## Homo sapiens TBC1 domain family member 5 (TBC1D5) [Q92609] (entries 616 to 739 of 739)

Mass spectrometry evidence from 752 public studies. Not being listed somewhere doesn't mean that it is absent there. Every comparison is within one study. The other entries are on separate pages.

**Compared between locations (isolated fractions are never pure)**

• HepG2 cells vs PH5CH hepatocytes — Homo sapiens — 2.2x higher (n=3)
• HLE cells vs PH5CH hepatocytes — Homo sapiens — 2.8x higher (n=3)
• HUVECs vs iPSCs — Homo sapiens — 1.8x higher (n=3)
• KURAMOCHI vs CAOV3 cells — Homo sapiens — 2.6x higher (n=6)
• liver sinusoidal endothelial cells vs hepatocytes — Homo sapiens — 2.8x higher (n=3)
• nucleus vs whole cell input — human neural stem cells — 3.7x lower (n=4)
• nucleus vs cytosol — human neural stem cells — 4.7x lower (n=4)
• PC3 vs 22RV1 cells, both vehicle controls in full medium — Homo sapiens — 3.5x higher (n=2)
• fibroblast-like synoviocytes vs mesenchymal stromal cells — Homo sapiens — 1.9x higher (n=5)

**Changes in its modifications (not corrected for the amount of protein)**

• S43 phosphorylation (Q92609): 10% serum (10 min) vs untreated — human DLD-1 cells — 8.5x higher (n=4)
• S43 phosphorylation (Q92609): 10% serum (10 min) vs untreated — human HaCaT cells — 2.5x higher (n=4)
• S43 phosphorylation (Q92609): 14H SGK inhibitor vs DMSO, both with IGF1 — human HEK293 cells — 1.8x lower (n=3)
• S43 phosphorylation (Q92609): 10% serum (10 min) vs untreated — human MIA PaCa-2 cells — 2.5x higher (n=4)
• S43 phosphorylation (Q92609): 2 µM rosiglitazone vs solvent control — differentiated human SGBS adipocytes at day 12 — 3.8x higher (n=4)
• S43 phosphorylation (Q92609): differentiated adipocytes (solvent) vs preadipocytes — differentiated human SGBS adipocytes at day 12 vs human SGBS preadipocytes — 3.2x lower (n=4)
• S43 phosphorylation (Q92609): 4 days vs 0 min of differentiation — human pluripotent stem cells differentiating into cerebral organoids — 2.5x higher (n=4)
• S43 phosphorylation (Q92609): 8 days vs 0 min of differentiation — human pluripotent stem cells differentiating into cerebral organoids — 2x higher (n=4)
• S43 phosphorylation (Q92609): lipid-tethered Siglec-9 glycopolypeptide vs vehicle, both with LPS for 5 min — CMAS knockout THP-1 macrophages stimulated with LPS — 1.5x lower (n=3)
• S44 phosphorylation (Q92609): ionizing irradiation vs not irradiated, scrambled shRNA — human ACHN kidney cancer cells with scrambled shRNA — 24x lower (n=4)
• S44 phosphorylation (Q92609): Salmonella infection (30 min) vs uninfected — human HCT116 cells — 1.8x higher (n=3)
• S44 phosphorylation (Q92609): Salmonella infection (2 h) vs uninfected — human HCT116 cells — 2.5x higher (n=3)
• S44 phosphorylation (Q92609): 14H SGK inhibitor vs DMSO, both with IGF1 — human HEK293 cells — 5x lower (n=3)
• S44 phosphorylation (Q92609): 10% serum (10 min) vs untreated — human HepG2 cells — 2.4x higher (n=4)
• S44 phosphorylation (Q92609): M2a (M-CSF, then IL-4 and IL-13) vs M1 (GM-CSF, then LPS and IFN-γ) — primary human monocyte-derived macrophages differentiated in vitro from blood CD14+ monocytes — 3.4x higher (n=4)
• S44 phosphorylation (Q92609): 2 µM rosiglitazone vs solvent control — differentiated human SGBS adipocytes at day 12 — 2.2x higher (n=4)
• S44 phosphorylation (Q92609): SCF (8 min) vs untreated — human skin-derived mast cells cultured from skin — quantified only in SCF 8 min (n=3)
• S44 phosphorylation (Q92609): SCF (30 min) vs untreated — human skin-derived mast cells cultured from skin — quantified only in SCF 30 min (n=3)
• S44 phosphorylation (Q92609): SCF (8 min) vs untreated — human skin-derived mast cells cultured from foreskin tissue — quantified only in SCF 8 min (n=3)
• S44 phosphorylation (Q92609): SCF (30 min) vs untreated — human skin-derived mast cells cultured from foreskin tissue — quantified only in SCF 30 min (n=3)
• S44 phosphorylation (Q92609): MRTX1257 (72 h) vs DMSO — human SW837 colorectal cancer cells — 1.4x lower (n=4)
• S470 phosphorylation (Q92609): 10% serum (10 min) vs untreated — human BT-474 cells — 2.5x higher (n=4)
• S470 phosphorylation (Q92609): 10% serum (10 min) vs untreated — human cardiac myocytes (HCM) in culture — 26x higher (n=4)
• S48 phosphorylation (Q92609): 2 µM rosiglitazone vs solvent control — differentiated human SGBS adipocytes at day 12 — 4x higher (n=4)
• S522 phosphorylation (Q92609): 24 h after ionizing irradiation vs not irradiated, scrambled shRNA — human ACHN kidney cancer cells with scrambled shRNA — 2.1x higher (n=4)
• S522 phosphorylation (Q92609): 10% serum (10 min) vs untreated — human cardiac myocytes (HCM) in culture — 1.9x higher (n=4)
• S522 phosphorylation (Q92609): Prostetin (250 nM, 1 h) vs DMSO, both stimulated with bFGF — human D425 medulloblastoma cells — 1.5x lower (n=3)
• S522 phosphorylation (Q92609): 10% serum (10 min) vs untreated — human HaCaT cells — 2.5x higher (n=4)
• S522 phosphorylation (Q92609): Salmonella infection (30 min) vs uninfected — human HCT116 cells — 2.6x higher (n=3)
• S522 phosphorylation (Q92609): Salmonella infection (2 h) vs uninfected — human HCT116 cells — 1.7x higher (n=3)
• S522 phosphorylation (Q92609): overnight delay vs direct processing, both snap-frozen — mononuclear cells from acute myeloid leukemia patient blood, snap-frozen — 4.3x higher (n=2)
• S522 phosphorylation (Q92609): 10% serum (10 min) vs untreated — human MIA PaCa-2 cells — 1.9x higher (n=4)
• S522 phosphorylation (Q92609): 10% serum (10 min) vs untreated — human ML-1 cells — 2.5x higher (n=4)
• S522 phosphorylation (Q92609): okadaic acid vs untreated — human retinal pigment epithelial cells — 1.9x higher (n=3)
• S522 phosphorylation (Q92609): differentiated adipocytes (solvent) vs preadipocytes — differentiated human SGBS adipocytes at day 12 vs human SGBS preadipocytes — 5.2x higher (n=4)
• S522 phosphorylation (Q92609): 4 days vs 0 min of differentiation — human pluripotent stem cells differentiating into cerebral organoids — 1.6x higher (n=4)
• S522 phosphorylation (Q92609): 8 days vs 0 min of differentiation — human pluripotent stem cells differentiating into cerebral organoids — 2x higher (n=4)
• S522 phosphorylation (Q92609): hypoxia and glucose deprivation vs normoxia and glucose-replete — human T24 bladder cancer cells — 5x higher (n=3)
• S539 phosphorylation (Q92609): hypoxia and glucose deprivation vs normoxia and glucose-replete — human 5637 bladder cancer cells — 2.5x higher (n=3)
• S539 phosphorylation (Q92609): HBSS starvation (1 h) vs fed DMEM — human A549 cells — 3.8x lower (n=6)
• S539 phosphorylation (Q92609): rapamycin (1 h) vs untreated in DMEM — human A549 cells — 2.7x lower (n=6)
• S539 phosphorylation (Q92609): 30 min anti-IgM stimulation vs unstimulated, both with DMSO solvent — human BL-2 Burkitt lymphoma cells — 1.5x lower (n=2)
• S539 phosphorylation (Q92609): 10% serum (10 min) vs untreated — human cardiac myocytes (HCM) in culture — 1.8x higher (n=4)
• S539 phosphorylation (Q92609): Salmonella infection (2 h) vs uninfected — human HCT116 cells — 2.1x lower (n=3)
• S539 phosphorylation (Q92609): monkeypox virus infection (24 h) vs mock — human foreskin fibroblast HFF-1 cells — 2.3x higher (n=5)
• S539 phosphorylation (Q92609): activation for 18 h vs unstimulated — human Jurkat T cells — 1.6x lower (n=3)
• S539 phosphorylation (Q92609): okadaic acid vs untreated — human retinal pigment epithelial cells — 1.4x higher (n=3)
• S539 phosphorylation (Q92609): DYRK1A(WT)-SFB overexpression vs parental — human RPE-1 retinal pigment epithelial cells — 1.3x higher (n=4)
• S539 phosphorylation (Q92609): SCF (8 min) vs untreated — human skin-derived mast cells cultured from skin — 4.1x higher (n=3)
• S539 phosphorylation (Q92609): SCF (30 min) vs untreated — human skin-derived mast cells cultured from skin — 7.9x higher (n=3)
• S539 phosphorylation (Q92609): SCF (8 min) vs untreated — human skin-derived mast cells cultured from foreskin tissue — 4.1x higher (n=3)
• S539 phosphorylation (Q92609): SCF (30 min) vs untreated — human skin-derived mast cells cultured from foreskin tissue — 7.9x higher (n=3)
• S539 phosphorylation (Q92609): LB-100 (4 µM, 12 h) vs untreated — human SW-480 colorectal adenocarcinoma cells — 3.9x higher (n=4)
• S541 phosphorylation (Q92609): SARS-CoV-2 infection (24 h) vs mock — human A549-ACE2 cells — 2.5x higher (n=3)
• S541 phosphorylation (Q92609): CRP-XL (10 µg/ml, 5 min) vs resting — washed blood platelets from healthy adult volunteers — 1.7x higher (n=5)
• S541 phosphorylation (Q92609): 10% serum (10 min) vs untreated — human BT-474 cells — 1.6x lower (n=4)
• S541 phosphorylation (Q92609): doxycycline-induced KRAS G12D vs vehicle — human iPSC-derived alveolar epithelial type 2 cells carrying doxycycline-inducible KRAS G12D — 1.4x lower (n=4)
• S541 phosphorylation (Q92609): activation for 18 h vs unstimulated — human Jurkat T cells — 3.2x lower (n=3)
• S541 phosphorylation (Q92609): overnight delay vs direct processing, both snap-frozen — mononuclear cells from acute myeloid leukemia patient blood, snap-frozen — 19x higher (n=2)
• S541 phosphorylation (Q92609): 10% serum (10 min) vs untreated — human MIA PaCa-2 cells — 1.8x higher (n=4)
• S541 phosphorylation (Q92609): cisplatin for 24 h vs untreated, V5-CT45 cells — human OVCAR5 ovarian cancer cells — 17x lower (n=4)
• S541 phosphorylation (Q92609): 8 days vs 0 min of differentiation — human pluripotent stem cells differentiating into cerebral organoids — 1.4x higher (n=4)
• S541 phosphorylation (Q92609): hypoxia and glucose deprivation vs normoxia and glucose-replete — human T24 bladder cancer cells — 4.2x higher (n=3)
• S544 phosphorylation (Q92609): SARS-CoV-2 infection (24 h) vs mock — human A549-ACE2 cells — 3.7x higher (n=3)
• S544 phosphorylation (Q92609): 10% serum (10 min) vs untreated — human BT-474 cells — 2.4x lower (n=4)
• S544 phosphorylation (Q92609): 10% serum (10 min) vs untreated — human DLD-1 cells — 4.2x lower (n=4)
• S544 phosphorylation (Q92609): Salmonella infection (30 min) vs uninfected — human HCT116 cells — 1.8x higher (n=3)
• S544 phosphorylation (Q92609): 14H SGK inhibitor vs DMSO, both with IGF1 — human HEK293 cells — 2.6x higher (n=3)
• S544 phosphorylation (Q92609): activation for 18 h vs unstimulated — human Jurkat T cells — 4.5x lower (n=3)
• S544 phosphorylation (Q92609): overnight delay vs direct processing, both snap-frozen — mononuclear cells from acute myeloid leukemia patient blood, snap-frozen — 17x higher (n=2)
• S544 phosphorylation (Q92609): MRTX1257 (24 h) vs DMSO — human MIA PaCa-2 pancreatic cancer cells — 1.4x higher (n=4)
• S544 phosphorylation (Q92609): 10% serum (10 min) vs untreated — human ML-1 cells — 5x lower (n=4)
• S544 phosphorylation (Q92609): cisplatin for 24 h vs untreated, V5 control cells — human OVCAR5 ovarian cancer cells — 1.8x higher (n=4)
• S544 phosphorylation (Q92609): cisplatin for 24 h vs untreated, V5-CT45 cells — human OVCAR5 ovarian cancer cells — 2.6x higher (n=4)
• S544 phosphorylation (Q92609): okadaic acid vs untreated — human retinal pigment epithelial cells — 1.4x higher (n=3)
• S544 phosphorylation (Q92609): hypoxia and glucose deprivation vs normoxia and glucose-replete — human T24 bladder cancer cells — 5.2x higher (n=3)
• S554 phosphorylation (Q92609): MRTX1257 (24 h) vs DMSO — human NCI-H358 lung cancer cells — 1.8x lower (n=4)
• S554 phosphorylation (Q92609): monkeypox virus infection (12 h) vs mock — human foreskin fibroblast HFF-1 cells — 1.7x higher (n=5)
• S554 phosphorylation (Q92609): differentiated adipocytes (solvent) vs preadipocytes — differentiated human SGBS adipocytes at day 12 vs human SGBS preadipocytes — 2.5x higher (n=4)
• S554 phosphorylation (Q92609): SCF (8 min) vs untreated — human skin-derived mast cells cultured from skin — 2.9x higher (n=3)
• S554 phosphorylation (Q92609): SCF (30 min) vs untreated — human skin-derived mast cells cultured from skin — 3.9x higher (n=3)
• S554 phosphorylation (Q92609): SCF (8 min) vs untreated — human skin-derived mast cells cultured from foreskin tissue — 2.9x higher (n=3)
• S554 phosphorylation (Q92609): SCF (30 min) vs untreated — human skin-derived mast cells cultured from foreskin tissue — 3.9x higher (n=3)
• S554 phosphorylation (Q92609): MRTX1257 (24 h) vs DMSO — human SW837 colorectal cancer cells — 1.4x lower (n=4)
• S558 phosphorylation (Q92609): CT45 siRNA vs control siRNA, carboplatin — human 59M ovarian cancer cells — 4x lower (n=4)
• S558 phosphorylation (Q92609): 30 min anti-IgM stimulation vs unstimulated, both with DMSO solvent — human BL-2 Burkitt lymphoma cells — 1.4x higher (n=2)
• S558 phosphorylation (Q92609): cisplatin for 24 h vs untreated, V5-CT45 cells — human OVCAR5 ovarian cancer cells — 2.6x higher (n=4)
• S558 phosphorylation (Q92609): USP7 inhibitor (2 h) vs untreated — human retinal pigment epithelial cells — 2.8x higher (n=3)
• S558 phosphorylation (Q92609): USP7 inhibitor (4 h) vs untreated — human retinal pigment epithelial cells — 2.6x higher (n=2)
• S558 phosphorylation (Q92609): okadaic acid vs untreated — human retinal pigment epithelial cells — 4.9x higher (n=3)
• S558 phosphorylation (Q92609): 10 µM ALGERNON (72 h) vs untreated — human U251 glioblastoma cells — 1.7x higher (n=4)
• S564 phosphorylation (Q92609): trametinib (1 µM, 2 h) vs DMSO — human WM239a melanoma cells stably expressing BRAF V600E — 2x higher (n=4)
• S570 phosphorylation (Q92609): Salmonella infection (30 min) vs uninfected — human HCT116 cells — 2.1x higher (n=3)
• S570 phosphorylation (Q92609): Salmonella infection (2 h) vs uninfected — human HCT116 cells — 1.7x higher (n=3)
• S572 phosphorylation (Q92609): Salmonella infection (30 min) vs uninfected — human HCT116 cells — 2.3x higher (n=3)
• S572 phosphorylation (Q92609): Salmonella infection (2 h) vs uninfected — human HCT116 cells — 1.7x higher (n=3)
• S584 phosphorylation (Q92609): brigatinib (2.5 µM, 24 h) vs untreated — human OVCAR-8 ovarian cancer cells — 1.5x lower (n=3)
• S730 phosphorylation (Q92609): 10% serum (10 min) vs untreated — human HaCaT cells — 15x higher (n=4)
• S730 phosphorylation (Q92609): 14H SGK inhibitor vs DMSO, both with IGF1 — human HEK293 cells — 2.7x lower (n=3)
• S730 phosphorylation (Q92609): glucagon vs vehicle — human hepatocellular carcinoma cells, phosphopeptide-enriched — 11x higher (n=4)
• S730 phosphorylation (Q92609): 10% serum (10 min) vs untreated — human ML-1 cells — 1.8x higher (n=4)
• S730 phosphorylation (Q92609): cisplatin for 24 h vs untreated, V5-CT45 cells — human OVCAR5 ovarian cancer cells — 2x lower (n=4)
• S732 phosphorylation (Q92609): okadaic acid vs untreated — human retinal pigment epithelial cells — 2.7x higher (n=3)
• S791 phosphorylation (Q92609): 30 min anti-IgM stimulation vs unstimulated, both with DMSO solvent — human BL-2 Burkitt lymphoma cells — 2x higher (n=2)
• S791 phosphorylation (Q92609): vvDD-IL2 vaccinia virus infection vs mock — human PANC-1 pancreatic carcinoma cells — 2.1x higher (n=4)
• S791 phosphorylation (Q92609): SCF (30 min) vs untreated — human skin-derived mast cells cultured from skin — quantified only in SCF 30 min (n=3)
• S791 phosphorylation (Q92609): SCF (8 min) vs untreated — human skin-derived mast cells cultured from skin — quantified only in SCF 8 min (n=3)
• S791 phosphorylation (Q92609): SCF (30 min) vs untreated — human skin-derived mast cells cultured from foreskin tissue — quantified only in SCF 30 min (n=3)
• T42 phosphorylation (Q92609): 30 min anti-IgM stimulation vs unstimulated, both with DMSO solvent — human BL-2 Burkitt lymphoma cells — 1.4x higher (n=2)
• T42 phosphorylation (Q92609): CRP-XL (10 µg/ml, 5 min) vs resting — washed blood platelets from healthy adult volunteers — 2x higher (n=5)
• T42 phosphorylation (Q92609): 10% serum (10 min) vs untreated — human HaCaT cells — 180x higher (n=4)
• T45 phosphorylation (Q92609): 14H SGK inhibitor vs DMSO, both with IGF1 — human HEK293 cells — 1.6x lower (n=3)
• T552 phosphorylation (Q92609): USP7 inhibitor (4 h) vs untreated — human retinal pigment epithelial cells — 1.5x lower (n=2)
• T552 phosphorylation (Q92609): okadaic acid vs untreated — human retinal pigment epithelial cells — 3.7x lower (n=3)
• T560 phosphorylation (Q92609): differentiated adipocytes (solvent) vs preadipocytes — differentiated human SGBS adipocytes at day 12 vs human SGBS preadipocytes — 11x higher (n=4)